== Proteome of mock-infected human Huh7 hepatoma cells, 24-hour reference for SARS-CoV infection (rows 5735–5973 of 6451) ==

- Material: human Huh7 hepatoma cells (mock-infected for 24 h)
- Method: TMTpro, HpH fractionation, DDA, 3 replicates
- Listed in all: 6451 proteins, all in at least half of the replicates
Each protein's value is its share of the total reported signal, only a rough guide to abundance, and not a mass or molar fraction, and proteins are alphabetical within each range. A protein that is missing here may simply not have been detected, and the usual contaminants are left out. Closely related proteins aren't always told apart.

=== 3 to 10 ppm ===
- ABCB4
- ABL2
- ABRAXAS1
- ACTR5
- AHR
- AKAP10
- AKAP17A
- AKAP7
- ALG3
- ALKBH6
- ANKRD27
- AP1G2
- AP5M1
- ARPP19
- ARRDC1
- ASF1B
- ATXN1L
- B4GALNT1
- BAK1
- BBX
- C1orf174
- CAMKK2
- CBLL1
- CCDC69
- CCN2
- CCNC
- CCNY
- CDT1
- CEP78
- CHD9
- CHMP3
- CIAO2B
- CLEC16A
- CLSPN
- COMMD10
- COQ7
- COX11
- COX7C
- CPB2
- CPEB4
- CPNE8
- CREG1
- CUEDC2
- CUSTOS
- D2HGDH
- DCAF10
- DIAPH3
- DKK1
- DNAJA4
- DNAJB2
- DNAJC14
- DNAJC22
- DNMBP
- DOLK
- ELF3
- ELL2
- ELOVL2
- ESPL1
- ESRRA
- FARP2
- FASTKD3
- FDX2
- FHIP2B
- FOLH1
- FST
- GAB1
- GATAD1
- GCHFR
- GNPDA2
- GRB10
- GUK1
- GULP1
- H2BC5
- HDAC3
- HINT3
- HSD3B7
- HSP90B2P
- IBTK
- IFRD2
- IPO13
- IRAK4
- ITPKC
- JMJD8
- KCTD3
- KDM5A
- KHNYN
- KIAA1191
- KIFC3
- LAGE3
- LCORL
- LENG1
- LMCD1
- LRP6
- LRRC41
- LRRC8E
- LSM1
- MED26
- MELTF
- MFSD1
- MFSD8
- MFSD9
- MITD1
- MMAA
- MOCS1
- MOCS3
- MON1B
- MPLKIP
- MT-ND1
- MTFR1L
- MTHFR
- MTMR6
- MUC13
- MYO19
- MZT2B
- N4BP2
- NAF1
- NANP
- NBEAL2
- NCAPH2
- NECTIN3
- NEK3
- NFATC3
- NHEJ1
- NID2
- NKIRAS1
- NPEPL1
- NR2C1
- NUFIP1
- NXT2
- ODF2
- ORAI1
- ORM2
- ORMDL1
- PANK1
- PARP9
- PCDHB2
- PCDHB5
- PCDHB8
- PCDHGA10
- PCTP
- PDCL
- PDE6D
- PDGFRB
- PDLIM3
- PEX26
- PIGN
- PIK3AP1
- PIPOX
- PLCD1
- PLCXD1
- PLEKHA6
- PLEKHH3
- POM121
- PON1
- POT1
- PPIAL4H
- PPP1R37
- PPP2CB
- PRKAA2
- PTPMT1
- PTPRD
- PTPRG
- PUSL1
- RAB17
- RAB3IL1
- RABGAP1L
- RAD51AP1
- RAP2A
- RBKS
- RGPD3
- RGS10
- RGS19
- RHBDD2
- RIT1
- RNF128
- RNF167
- RNF31
- RP9
- RPP25L
- RTN1
- SAT2
- SEC61A2
- SELENOI
- SENP7
- SH2B1
- SHPRH
- SKI
- SLC2A8
- SLC35D1
- SLC35E1
- SLC43A2
- SLC45A4
- SLC51A
- SMAD3
- SMARCA2
- SMPD1
- SNRNP35
- STARD9
- SV2A
- TBC1D22A
- TCEANC2
- TENT2
- TGS1
- TIMELESS
- TMCC3
- TMEM106C
- TMEM120A
- TMEM260
- TMEM39A
- TMEM53
- TNRC18
- TRAPPC10
- TRIM4
- TRIO
- TRPC4AP
- TUBA8
- TYK2
- UBAC1
- UBE2F
- UBE3B
- UBR7
- UEVLD
- UGT2B4
- UNK
- USP4
- VRK3
- WDR24
- WDR76
- WWOX
- XIAP
- YIF1A
- ZBTB40
- ZHX1
- ZKSCAN8
- ZMIZ1
- ZNF384
- ZNF48
- ZNF574
- ZNHIT6